## Homo sapiens Carabin (TBC1D10C)

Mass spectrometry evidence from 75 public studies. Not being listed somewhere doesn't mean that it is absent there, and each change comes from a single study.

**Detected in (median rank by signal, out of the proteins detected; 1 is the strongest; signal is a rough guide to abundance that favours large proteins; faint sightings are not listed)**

- kidney cortex  no. 290 of 960 (1 study)
- CD4+ T cells  no. 940 of 7700 (3 studies, 760 to 2800)
- CD4+CCR6+ T cells  no. 910 of 5000 (1 study)
- memory T cells  no. 1000 of 5500 (1 study)
- naive T cells  no. 1100 of 5400 (1 study)
- regulatory T cells  no. 870 of 3100 (1 study)
- CD3+ T cells  no. 910 of 3100 (1 study)
- CD8+ T cells  no. 850 of 2600 (1 study)
- spleen  no. 950 of 3200 (1 study)
- conventional CD4+ T cells  no. 910 of 3000 (1 study)
- CD8+ T cell clones  no. 940 of 2800 (1 study)
- blood neutrophils  no. 1100 of 4000 (7 studies, 1000 to 1800)
- tonsil  no. 1400 of 5000 (1 study)
- activated CD4+ T cells  no. 1300 of 3400 (1 study)
- T cells  no. 1500 of 4200 (4 studies, 870 to 1700)
- Burkitt lymphoma tumor  no. 1600 of 4900 (1 study)
- CD8+ CAR-T cells  no. 1900 of 6400 (1 study)
- chronic lymphocytic leukemia cells  no. 1500 of 3800 (3 studies, 1400 to 1700)
- induced regulatory T cells  no. 1500 of 3500 (1 study)
- CD4+ CAR-T cells  no. 1900 of 5100 (1 study)
- thymus  no. 1500 of 3100 (1 study)
- peripheral blood mononuclear cells  no. 2100 of 6100 (4 studies, 960 to 2400)
- transplanted colon organoids  no. 2300 of 6700 (1 study)
- B cells  no. 2000 of 4900 (2 studies, 1600 to 2500)
- neutrophils  no. 1700 of 3200 (3 studies)
- vertebra  no. 2300 of 5700 (1 study)
- bronchoalveolar lavage fluid  no. 2100 of 4600 (1 study)
- umbilical cord blood  no. 1500 of 2200 (1 study)
- colon organoids  no. 3100 of 7500 (1 study)
- jejunal mucosa  no. 2900 of 6400 (1 study)
- CCRF-CEM cells  no. 2200 of 3600 (1 study)
- pelvis  no. 2700 of 5400 (1 study)
- KG-1a cells  no. 2900 of 6000 (1 study)
- leukemic stem/progenitor cells  no. 3300 of 7800 (1 study)
- low-density neutrophils  no. 2100 of 3100 (1 study)
- HSB-2 cells  no. 2200 of 3300 (1 study)
- microglia  no. 3300 of 7200 (1 study)
- skull  no. 2300 of 3300 (1 study)
- mobilized peripheral blood CD34+ cells  no. 3600 of 8300 (1 study)
- vertebra bone marrow  no. 2900 of 5400 (1 study)
- MUTZ-3 cells  no. 2700 of 4200 (1 study)
- colon  no. 3200 of 4800 (1 study)
- melanoma  no. 4000 of 7300 (1 study)
- Ramos cells  no. 3800 of 6700 (2 studies, 3100 to 4500)
- CD34+ hematopoietic stem/progenitor cells  no. 3900 of 7000 (1 study)
- OCI-Ly1 cells  no. 4400 of 7900 (1 study)
- jejunal enterocytes  no. 3900 of 6200 (1 study)
- T-ALL cells  no. 4300 of 7500 (1 study)
- Jurkat cells  no. 4600 of 8100 (4 studies, 3300 to 5000)
- head and neck squamous cell carcinoma tumor  no. 4900 of 9200 (1 study)
- ME-1 cells  no. 3900 of 5800 (1 study)
- breast tumor  no. 4200 of 6700 (1 study)
- pancreatic tumor  no. 4900 of 8200 (2 studies, 3800 to 6000)
- HMy2.C1R cells  no. 4900 of 7700 (1 study)
- SEM cells  no. 5300 of 8100 (1 study)
- lung  no. 6100 of 9800 (2 studies, 5900 to 6300)
- colorectal tumor  no. 6700 of 10000 (1 study)

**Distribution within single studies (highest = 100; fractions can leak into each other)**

- KG-1a cells 100, ME-1 cells 47, SD-1 cells 35, HL-60 cells 26, down to U-937 cells 9
- TALL-104 cells 100, KOPN-8 cells 51, P12-ICHIKAWA cells 50, MHH-CALL-4 cells 50, down to 697 cells 12

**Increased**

- formalin-fixed paraffin-embedded liver tissue from patients with hepatocellular carcinoma | lymphocyte-rich hepatocellular carcinoma vs adjacent normal tissue | 1.9-fold (n=13)
- liver tissue of adults | autoimmune hepatitis vs metabolic dysfunction-associated steatotic liver disease | 1.5-fold (n=15)
- human SEM B-cell acute lymphoblastic leukemia cells carrying an auxin-inducible degron on CTCF | CTCF degradation by IAA (48 h) vs untreated | 1.4-fold (n=3)
- human U1 promonocytic cells latently infected with HIV-1 | DON plus prostratin vs untreated | 1.5-fold (n=3)
- human U937 promonocytic cells | DON plus prostratin vs untreated | 1.4-fold (n=3)

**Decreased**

- primary B cells isolated from human peripheral blood and cultured | EBV infection (2 days) vs uninfected | 1.7-fold (n=3)
- primary B cells isolated from human peripheral blood and cultured | EBV infection (4 days) vs uninfected | 2.1-fold (n=3)
- primary B cells isolated from human peripheral blood and cultured | EBV infection (7 days) vs uninfected | 2.1-fold (n=3)
- primary B cells isolated from human peripheral blood and cultured | EBV infection (14 days) vs uninfected | 2.2-fold (n=3)
- primary B cells isolated from human peripheral blood and cultured | EBV infection (28 days) vs uninfected | 2.1-fold (n=3)
- primary chronic lymphocytic leukemia B cells from peripheral blood of patients, cultured ex vivo | 48 h after BCR stimulation vs before stimulation | 2-fold (n=6)
- primary chronic lymphocytic leukemia B cells from peripheral blood of patients, cultured ex vivo | 96 h after BCR stimulation vs before stimulation | 1.7-fold (n=6)
- human OCI-Ly18 diffuse large B cell lymphoma cells | EZH2 inhibitor vs DMSO | 1.5-fold (n=4)
- in vitro stimulated primary human T cells | chronic vs acute stimulation at day 6 | 3.1-fold (n=3)
- in vitro stimulated primary human T cells | chronic vs acute stimulation at day 8 | 2.9-fold (n=3)

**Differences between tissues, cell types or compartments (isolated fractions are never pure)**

- Homo sapiens CD4+ T cells | nucleus vs cytosol, resting cells | 1.7-fold lower (n=3)
- Homo sapiens CD4+ T cells | membrane/organelle fraction vs cytosol, resting cells | 2.2-fold lower (n=3)
- extracellular vesicles from conditioned medium of human Jurkat cells | 100,000 g pellet vs 10,000 g pellet | 1.9-fold higher (n=3)

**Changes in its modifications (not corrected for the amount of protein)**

- S438 phosphorylation (Q8IV04): human BL-2 Burkitt lymphoma cells | 30 min anti-IgM stimulation vs unstimulated, both with DMSO solvent | 1.4-fold higher (n=2)
- T415 phosphorylation (Q8IV04): human BL-2 Burkitt lymphoma cells | 30 min anti-IgM stimulation vs unstimulated, both with DMSO solvent | 1.7-fold higher (n=2)